FBXO17, F-box only protein 17 in Homo sapiens [Q96EF6]

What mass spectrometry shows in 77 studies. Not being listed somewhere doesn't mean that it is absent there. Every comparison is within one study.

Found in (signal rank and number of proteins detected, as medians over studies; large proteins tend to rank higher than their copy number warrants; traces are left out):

lens — rank 310 of 880 (2 studies, 200 to 420)
SU.86.86 cells — rank 2400 of 7900 (1 study)
HEK293 Flp-In cells — rank 2900 of 8400 (1 study)
OVCAR-3 cells — rank 2900 of 7300 (1 study)
thoracic aorta — rank 3300 of 6800 (1 study)
proximal tubular epithelial cells — rank 3200 of 6400 (1 study)
anterior lens capsule — rank 3000 of 5500 (1 study)
T-REx-293 cells — rank 3900 of 8900 (1 study)
skin tumor — rank 3400 of 6500 (1 study)
Flp-In 293 cells — rank 3700 of 7700 (1 study)
PANC-1 cells — rank 3600 of 7200 (4 studies, 2200 to 4100)
OV231 cells — rank 3700 of 7200 (1 study)
OV81.2 cells — rank 3700 of 7200 (1 study)
A549 cells — rank 3900 of 7300 (10 studies, middle half 3000 to 4900)
HEK293 cells — rank 4300 of 7700 (11 studies, middle half 3300 to 4900)
CaOV3 cells — rank 3500 of 5000 (1 study)
Flp-In T-REx 293 cells — rank 4700 of 8300 (1 study)
U2OS cells — rank 4600 of 7400 (3 studies, 4500 to 6100)
QBI-293 cells — rank 4500 of 7000 (1 study)
2-cell embryo — rank 4300 of 6100 (1 study)
KCNR cells — rank 5100 of 8700 (1 study)
HepG2 cells — rank 5000 of 8200 (1 study)
A549-hACE2 cells — rank 4600 of 6700 (1 study)
A549-hACE2 cells (Homo sapiens with Severe acute respiratory syndrome coronavirus 2) — rank 4600 of 6700 (1 study)
MAST109 cells — rank 5200 of 8700 (1 study)
A549 cells (Homo sapiens with Influenza A virus) — rank 5300 of 8800 (2 studies, 4700 to 5800)
articular chondrocytes — rank 4900 of 7200 (1 study)
SH-SY5Y cells — rank 5700 of 8600 (2 studies, 5500 to 5800)
HT-1080 cells — rank 5700 of 8500 (2 studies, 5500 to 6000)
D283 Med cells — rank 6200 of 9600 (1 study)
Mast97 cells — rank 6000 of 8700 (1 study)

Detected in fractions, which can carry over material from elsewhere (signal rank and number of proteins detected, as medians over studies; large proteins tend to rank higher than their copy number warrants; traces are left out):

A549 cells, late endosomes (Homo sapiens with Influenza A virus) — rank 2100 of 7200 (1 study)

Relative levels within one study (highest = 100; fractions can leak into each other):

LCC2 cells 100, HCC1937 cells 75, HCC1569 cells 69, MCF7 cells 61, down to HCC1187 cells 32
MDA-MB-157 cells 100, HCC1143 cells 53, CAL-51 cells 51, T47D cells 49, down to MCF7 cells 27
SU.86.86 cells 100, KYSE-270 cells 1
HLE cells 100, HLF cells 81, SNU-182 cells 33, Hep3B cells 20, down to Huh7 cells 3
HLE cells 100, HLF cells 80, SNU-182 cells 33, Hep3B cells 20, down to Huh7 cells 3

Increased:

gefitinib-resistant HCC827/GR vs parental HCC827 — human HCC827 lung adenocarcinoma cells — 2.6-fold (n=3)
heat shock vs control — crude chromatin fraction of human HEK293 cells — 2.1-fold (n=3)
serum starvation (0.01% FBS, 1 day) vs complete medium — proliferative early-passage human IMR90 lung fibroblasts — 1.6-fold (n=3)
day 9 of differentiation vs day 0 iPSCs — human Ff-I01 iPSCs differentiated into hepatocyte-like cells in 2D culture — 1.8-fold (n=3)
day 11 of differentiation vs day 0 iPSCs — human Ff-I01 iPSCs differentiated into hepatocyte-like cells in 2D culture — 4.9-fold (n=3)
day 13 of differentiation vs day 0 iPSCs — human Ff-I01 iPSCs differentiated into hepatocyte-like cells in 2D culture — 6.1-fold (n=3)
day 17 of differentiation vs day 0 iPSCs — human Ff-I01 iPSCs differentiated into hepatocyte-like cells in 2D culture — 2.4-fold (n=2)
day 21 of differentiation vs day 0 iPSCs — human Ff-I01 iPSCs differentiated into hepatocyte-like cells in 2D culture — 2.3-fold (n=3)
erdafitinib-resistant vs parental — human JMSU1 bladder cancer cells — 1.6-fold (n=3)
hypoxia (1% O2, 24 h) vs normoxia (20% O2, 24 h) — primary proximal tubular epithelial cells cultured from human kidney — 1.4-fold (n=3)

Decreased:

DZNep vs vehicle, SARS-CoV infected — human A549-ACE2 cells — quantified only in SARS-CoV vehicle (n=4)
DZNep vs vehicle, SARS-CoV-2 infected — human A549-ACE2 cells — quantified only in SARS-CoV-2 vehicle (n=4)
term vs second trimester gestation — extracellular vesicles isolated from human amniotic fluid — 4-fold (n=6)
triple-negative breast tumor vs matched adjacent non-tumor tissue — surgically resected breast tissue from patients with triple-negative breast cancer — 3.7-fold (n=9)
hypoxia (1% O2, 1 week) vs normoxia (21% O2) — human HEK293 wild-type cells — 1.5-fold (n=3)
chronic heat stress 39 °C for 4 days vs 37 °C, Hsp90α knockout — human HEK293T cells — 2.3-fold (n=3)
chronic heat stress 39 °C for 1 day vs 37 °C, Hsp90β knockout — human HEK293T cells — 2.9-fold (n=3)
chronic heat stress 39 °C for 4 days vs 37 °C, Hsp90β knockout — human HEK293T cells — 1.7-fold (n=3)
TIMMDC1 knockout vs wild type — human HEK293T cells — 1.7-fold (n=3)
diclofenac vs DMSO vehicle — human HepG2 hepatoma cells — 2.5-fold (n=3)
MERS-CoV infection (24 h) vs mock — human Huh7 hepatoma cells — 1.4-fold (n=3)
day 2 vs day 0 of neuronal differentiation — H9 human embryonic stem cells differentiating into induced neurons by NGN2 induction — 1.4-fold (n=2)
day 4 vs day 0 of neuronal differentiation — H9 human embryonic stem cells differentiating into induced neurons by NGN2 induction — 2-fold (n=2)
day 6 vs day 0 of neuronal differentiation — H9 human embryonic stem cells differentiating into induced neurons by NGN2 induction — 2.1-fold (n=2)
day 8 vs day 0 of neuronal differentiation — H9 human embryonic stem cells differentiating into induced neurons by NGN2 induction — 3-fold (n=2); this study has 2 more such comparisons
iPSC 201B7 vs parental dermal fibroblasts — human induced pluripotent stem cells 201B7 vs human dermal fibroblasts HDF1388 in culture — 2-fold (n=3)
day 17 of differentiation vs day 0 — human induced pluripotent stem cells differentiated into keratinocytes in culture — 1.5-fold (n=5)
day 3 of neuronal differentiation vs undifferentiated iPSCs — human KOLF2.1J iPSCs differentiated into neurons in culture — 2.5-fold (n=5)
large cell neuroendocrine carcinoma vs adenocarcinoma — early-stage non-small cell lung cancer tumours — 1.3-fold (n=10)
IFN-γ (48 h) vs no IFN-γ, both with negative control siRNA — human NCI-H1944 lung adenocarcinoma cells — 1.8-fold (n=3)
10 µM TBBPA vs DMSO (8 days) — in vitro differentiated human SGBS adipocytes — 1.6-fold (n=4)
differentiation for 10 days vs undifferentiated, wild type — human SH-SY5Y neuroblastoma cells — 1.7-fold (n=3)
SW620 vs SW480 cells — human SW620 colorectal adenocarcinoma cells vs human SW480 colorectal adenocarcinoma cells — 2.8-fold (n=3)
temozolomide for 6 days vs untreated — human U251 glioblastoma cells under continuous temozolomide treatment — 1.6-fold (n=5)

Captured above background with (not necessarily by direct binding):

late endosome/lysosome APEX2 (LAMTOR1) vs cytosolic APEX2 (NES) — streptavidin pull-downs of APEX2-biotinylated proteins from human HEK293T cells — 6.2-fold (n=3)
PRICKLE2 miniTurboID vs miniTurboID alone — streptavidin pull-downs of biotinylated proteins from human HEK293 T-REx cells expressing miniTurboID-V5 — 3.5-fold (n=5)
PRICKLE3 miniTurboID vs miniTurboID alone — streptavidin pull-downs of biotinylated proteins from human HEK293 T-REx cells expressing miniTurboID-V5 — 4-fold (n=5)

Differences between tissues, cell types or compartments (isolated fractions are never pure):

HLE cells vs PH5CH hepatocytes — Homo sapiens — 7-fold higher (n=3)